# Protein-associating with the carboxyl-terminal domain of ezrin (SCYL3), Homo sapiens [Q8IZE3]

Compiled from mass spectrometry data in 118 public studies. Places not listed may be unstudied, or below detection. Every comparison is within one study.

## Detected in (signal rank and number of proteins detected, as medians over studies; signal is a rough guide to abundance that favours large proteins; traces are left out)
  colon cancer cells | #1500 of 6100 (1 study)
  HEK293T cells (Homo sapiens with Severe acute respiratory syndrome coronavirus 2) | #2000 of 5200 (1 study)
  prostate tumor orthograft (Homo sapiens with Mus musculus) | #1800 of 3100 (1 study)
  prostate cancer organoids | #2900 of 7100 (1 study)
  occipital cortex | #2300 of 3800 (1 study)
  liver | #2900 of 6200 (2 studies, 1300 to 4600)
  colorectal cancer organoids | #3100 of 6400 (1 study)
  frontal cortex | #2400 of 3700 (1 study)
  parietal cortex | #2400 of 3700 (1 study)
  1321N1 cells | #4200 of 11000 (1 study)
  KM12 cells | #3300 of 6700 (1 study)
  granulosa cells | #2700 of 4600 (1 study)
  22Rv1 cells | #3200 of 6100 (2 studies, 3000 to 3300)
  lymphoma cell lines | #3900 of 9100 (1 study)
  hepatocytes | #3000 of 5100 (1 study)
  LM2 cells | #3600 of 7100 (1 study)
  CD4+ T cells | #3800 of 7700 (2 studies, 3400 to 4200)
  cultured breast cell line | #3700 of 6900 (1 study)
  HPAC cells | #3500 of 6100 (1 study)
  MM.1S cells | #3900 of 7600 (2 studies, 3000 to 4800)
  NCI-H929 cells | #4200 of 8500 (1 study)
  HMy2.C1R cells | #4000 of 7700 (1 study)
  VCaP cells | #3900 of 7100 (1 study)
  NCI-H660 cells | #4500 of 9500 (1 study)
  BT-474 cells | #4100 of 8000 (2 studies, 4000 to 4200)
  A549 cells | #4100 of 7500 (3 studies, 1500 to 6200)
  MDA-MB-231 cells | #4100 of 7500 (2 studies, 2900 to 5400)
  HCT116 cells | #4600 of 9000 (3 studies, 3600 to 5600)
  iPSC-derived dopaminergic neurons | #4500 of 8800 (1 study)
  OV81.2 cells | #4100 of 7200 (1 study)
  RC-K8 cells | #4300 of 7800 (1 study)
  NB1 cells | #4500 of 8300 (2 studies, 4200 to 4700)
  SK-MEL-28 cells | #5200 of 11000 (1 study)
  OVCAR-3 cells | #4700 of 8700 (2 studies, 3600 to 5700)
  THP-1 macrophages | #4300 of 7100 (1 study)
  A549 cells (Homo sapiens with Human adenovirus C serotype 5) | #3800 of 5600 (1 study)
  D283 Med cells | #5000 of 9600 (1 study)
  OCI-Ly1 cells | #4500 of 7900 (1 study)
  KM12L4a cells | #3800 of 5600 (1 study)
  LNCaP cells | #4500 of 7600 (2 studies, 4400 to 4600)
  OV231 cells | #4400 of 7200 (1 study)
  pericytes | #4200 of 6500 (1 study)
  MCF7 cells | #4800 of 8300 (4 studies, 2100 to 5800)
  bone marrow plasma cells | #4100 of 5900 (1 study)
  HT-29 cells | #5200 of 9400 (2 studies, 5100 to 5300)
  HFFF-TERT fibroblasts (Homo sapiens with Human betaherpesvirus 5) | #4800 of 7800 (1 study)
  exocrine pancreas | #4500 of 6700 (1 study)
  intestinal organoid monolayers (Homo sapiens with microbial community) | #4300 of 6300 (1 study)
  LS1034 cells | #4800 of 7900 (1 study)
  Calu-3 cells (Homo sapiens with Severe acute respiratory syndrome coronavirus 2) | #4700 of 7500 (2 studies, 4600 to 4800)
  HEK293T cells | #5000 of 8300 (6 studies, 2000 to 6300)
  JJN-3 cells | #5000 of 8400 (1 study)
  pericytes (Homo sapiens with Human immunodeficiency virus 1 with Severe acute respiratory syndrome coronavirus 2) | #4400 of 6500 (1 study)
  SH-SY5Y cells | #5300 of 9400 (3 studies, 5100 to 5500)
  kidney tubular epithelial cells | #5300 of 9200 (1 study)
  articular chondrocytes | #4700 of 7200 (1 study)
  placenta barrier model | #4700 of 7000 (1 study)
  colon organoids | #4600 of 6800 (1 study)
  HaCaT cells (Homo sapiens with Human alphaherpesvirus 1) | #4600 of 6600 (1 study)
  OPM-2 cells | #5100 of 8100 (1 study)
  pericytes (Homo sapiens with Severe acute respiratory syndrome coronavirus 2) | #4500 of 6500 (1 study)
  A375 cells | #5300 of 9000 (1 study)
  THP-1 macrophages (Homo sapiens with Vaccinia virus) | #4800 of 7200 (1 study)
  Flp-In T-REx 293 cells | #5100 of 8300 (1 study)
  urothelial cells | #4900 of 7500 (1 study)
  colorectal tumor | #5700 of 10000 (1 study)
  Huh7 cells | #5800 of 10000 (2 studies, 5400 to 6200)
  pancreatic islets | #4800 of 6900 (1 study)
  SEM cells | #5200 of 8100 (1 study)
  urothelial cells (Homo sapiens with BK polyomavirus) | #5000 of 7500 (1 study)
  GSC456 glioblastoma stem cells | #4900 of 7000 (1 study)
  TT cells | #5300 of 8100 (1 study)
  prostate cancer cells | #5800 of 9600 (1 study)
  U2OS cells | #5400 of 8300 (2 studies, 4700 to 6100)
  PANC-1 cells | #5500 of 8500 (2 studies, 4900 to 6000)
  LS180 cells | #6200 of 11000 (1 study)
  lung | #5900 of 9800 (2 studies, 5200 to 6600)
  SK-MEL-2 cells | #5500 of 8000 (1 study)
  induced pluripotent stem cells | #6000 of 9600 (1 study)
  pancreatic tumor | #5600 of 8200 (2 studies, 5300 to 5900)
  LPS141 cells | #5700 of 8200 (1 study)
  embryoid bodies | #6200 of 9500 (1 study)
  Jurkat cells | #5800 of 8400 (2 studies, 5400 to 6200)
  HT-1080 cells | #5900 of 8900 (1 study)
  mobilized peripheral blood CD34+ cells | #5800 of 8300 (1 study)
  PC-3 cells | #6200 of 9000 (1 study)
  MDA-MB-468 cells | #7100 of 11000 (1 study)
  iPSC-derived cardiomyocytes | #7300 of 11000 (1 study)

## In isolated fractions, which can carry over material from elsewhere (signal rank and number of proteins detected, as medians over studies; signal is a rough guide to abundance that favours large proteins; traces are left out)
  A549 cells, late endosomes (Homo sapiens with Influenza A virus) | #740 of 7200 (1 study)
  A549 cells, early endosomes (Homo sapiens with Influenza A virus) | #2200 of 7400 (1 study)

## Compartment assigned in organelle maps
  golgi apparatus | liver, SGBS adipocytes
  nucleosol (UniProt gives cytoplasm and Golgi) | HCC827 cells
  cytosol | HEK293 cells

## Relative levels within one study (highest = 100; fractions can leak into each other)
  HCC1419 cells 100, T47D cells 72, MCF7 cells 57, BT-20 cells 49, down to HCC1143 cells 41
  MDA-MB-453 cells 100, MDA-MB-468 cells 62, HCC1599 cells 60, HCC1937 cells 57, down to BT-549 cells 44
  hepatocytes 100, Kupffer cells 6, liver sinusoidal endothelial cells 5
  COG-LL-356h cells 100, TALL-104 cells 94, CCRF-SB cells 85, MN-60 cells 83, down to NALM-6 cells 46

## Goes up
  ITM2B knockdown vs control, in migrasomes purified from human 786-O renal carcinoma cells: 1.7x (n=3)
  EBV infection (2 days) vs uninfected, in primary B cells isolated from human peripheral blood and cultured: 1.4x (n=3)
  triple-negative breast tumor vs matched adjacent non-tumor tissue, in surgically resected breast tissue from patients with triple-negative breast cancer: 3.1x (n=9)
  TM9SF2 knockdown vs non-targeting shRNA control, in human H460 lung cancer cells: 1.7x (n=3)
  auxin-induced UPF1 depletion (24 h) vs DMSO, in human HCT116 cells with auxin-inducible degron-tagged UPF1: 1.8x (n=4)
  Torin2 (24 h) vs DMSO, in human HMC3 microglial cells: 3.6x (n=3)
  day 1 vs day 0 of neuronal differentiation, in H9 human embryonic stem cells differentiating into induced neurons by NGN2 induction: 1.5x (n=2)
  day 2 vs day 0 of neuronal differentiation, in H9 human embryonic stem cells differentiating into induced neurons by NGN2 induction: 1.6x (n=2)
  day 4 vs day 0 of neuronal differentiation, in H9 human embryonic stem cells differentiating into induced neurons by NGN2 induction: 1.5x (n=2)
  day 6 vs day 0 of neuronal differentiation, in H9 human embryonic stem cells differentiating into induced neurons by NGN2 induction: 1.3x (n=2); this study has 2 more such comparisons
  day 7 of neuronal induction vs undifferentiated iPSCs, in human iPSC-derived cells carrying doxycycline-inducible NGN2, cultured feeder-free: 3x (n=3)
  day 14 of neuronal induction vs undifferentiated iPSCs, in human iPSC-derived cells carrying doxycycline-inducible NGN2, cultured feeder-free: 3.2x (n=3)
  day 17 of differentiation vs day 0, in human induced pluripotent stem cells differentiated into keratinocytes in culture: 2.2x (n=5)
  day 13 of differentiation vs day 0 iPSCs, in human Ff-I01 iPSCs differentiated into hepatocyte-like cells in 2D culture: 1.8x (n=3)
  day 17 of differentiation vs day 0 iPSCs, in human Ff-I01 iPSCs differentiated into hepatocyte-like cells in 2D culture: 4.1x (n=2)
  day 21 of differentiation vs day 0 iPSCs, in human Ff-I01 iPSCs differentiated into hepatocyte-like cells in 2D culture: 4.2x (n=3)
  FGF2 (24 h) vs control, in human MCF-7 breast cancer cells: quantified only in FGF2 24 h (n=3)
  palbociclib (7 days) vs DMSO, in serum-containing medium, in human MDA-MB-231 breast cancer cells: 1.3x (n=2)
  day 59 duct-like organoids vs day 13 pancreatic progenitors, in pancreatic cells differentiated in vitro from human embryonic stem cell line HUES8: 1.5x (n=3)
  chloroquine vs untreated, both in MAP1LC3B knockout, in small extracellular vesicles from human triple-negative breast cancer cells: 1.4x (n=2)
  TA shRNA knockdown vs no knockdown, both with doxycycline for 9 days, in human WaGa Merkel cell carcinoma cells: 1.7x (n=3)

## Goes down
  5 µM cvxIAA (3 h) vs DMSO (3 h), in human A431 Sac1-degron cells: 3.3x (n=3)
  STBD1 siRNA knockdown vs control siRNA, in human clear cell renal cell carcinoma (ccRCC) cell line cells: 3.3x (n=3)
  hypoxia (1% O2, 1 week) vs normoxia (21% O2), in human HEK293 wild-type cells: 1.5x (n=3)
  DMAC1 knockout vs wild type, in human HEK293T cells: 1.5x (n=3)
  cysteine-free medium vs complete medium (24 h), in human HEK293T cells: 1.9x (n=4)
  MG132 vs DMSO in cysteine-free medium, in human HEK293T cells: 2.2x (n=4)
  MG132 (from 2 h after infection) vs no MG132, in vaccinia virus infection at 12 h, in human HFFF-TERT fibroblasts: 1.3x (n=3)
  10 µM TBBPA vs DMSO (8 days), in in vitro differentiated human SGBS adipocytes: 1.6x (n=4)
  MVA infection (12 h) vs mock-infected (12 h), in PMA-differentiated human THP-1 macrophages: 1.4x (n=2)
  MVA infection with cytosine arabinoside (12 h) vs mock-infected (12 h), in PMA-differentiated human THP-1 macrophages: 1.4x (n=2)

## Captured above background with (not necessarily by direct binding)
  PLK1-3HA pull-down vs control pull-down, in anti-HA pull-downs from human cultured cells arrested in mitosis with nocodazole and treated with BI-2536: quantified only in PLK1-3HA (n=6)
  SCYL1(WT)-BirA vs BirA only, in streptavidin pull-downs from human MCF-7 SCYL1 knockout cells expressing BirA fusion proteins: 3x (n=12)

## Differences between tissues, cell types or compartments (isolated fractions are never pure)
  late vs early endosomes, infected without amphotericin B, in Homo sapiens A549 cells: 3.1x higher (n=3)
  liver sinusoidal endothelial cells vs hepatocytes, in Homo sapiens: 20x lower (n=3)

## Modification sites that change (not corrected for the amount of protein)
  S707 phosphorylation (Q8IZE3): 10% serum (10 min) vs untreated, in human cardiac myocytes (HCM) in culture: 2.9x lower (n=4)
  S707 phosphorylation (Q8IZE3): 10% serum (10 min) vs untreated, in human HaCaT cells: 2.3x lower (n=4)